== 2-Dehydrogluconic acid ==

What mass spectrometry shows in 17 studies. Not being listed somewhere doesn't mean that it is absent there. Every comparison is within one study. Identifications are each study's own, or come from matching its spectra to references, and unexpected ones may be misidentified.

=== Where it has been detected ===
- infected red blood cells (Plasmodium falciparum with Homo sapiens)	6 studies
- blood plasma (Homo sapiens)	1 study
- red blood cells (Homo sapiens)	1 study
- HT-1080 cells (Homo sapiens)	1 study
- MIA PaCa-2 cells (Homo sapiens)	1 study
- A-498 cells (Homo sapiens)	1 study
- UMRC-2 cells (Homo sapiens)	1 study
- UMRC-6 cells (Homo sapiens)	1 study
- hematopoietic stem and progenitor cells (Mus musculus)	1 study
- liver (Mus musculus)	1 study
- feces (Mus musculus)	1 study
- CD8+ T cells (Mus musculus)	1 study
- cultured cells (Plasmodium falciparum)	1 study
- infected red blood cells (Plasmodium falciparum)	1 study

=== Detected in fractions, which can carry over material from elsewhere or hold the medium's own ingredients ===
- cardiac fibroblasts, culture medium (Homo sapiens)	1 study

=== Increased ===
- blood plasma of Malian individuals infected with Plasmodium falciparum; febrile malaria in transmission season vs asymptomatic infection at end of dry season: 2.4x (n=12)
- feces of female C57BL/6J mice bearing subcutaneous tumors; high-cellulose purified diet vs low-fiber purified diet, both with anti-PD-1: 2.7x (n=6)
- feces of female C57BL/6J mice bearing subcutaneous tumors; high-cellulose purified diet with 8% inulin vs low-fiber purified diet, both with anti-PD-1: 1.7x (n=6)
- human MiaPaCa-2 pancreatic cancer cells; adaptation to 25 uM cystine for 4 weeks vs control: 1.5x (n=3)

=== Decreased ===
- magnetically purified Plasmodium falciparum 3D7 trophozoite-infected human red blood cells vs uninfected human red blood cells; P. falciparum-infected vs uninfected red blood cells, both untreated: 3.2x (n=3, technical repeats)
- liver of adult female BALB/c mice; 4T1 breast cancer (14 days) vs sham, in wild type: 2.6x (n=5)
- liver of adult female BALB/c mice; 4T1 breast cancer (14 days) vs sham, in Nnmt knockout: 2.4x (n=5)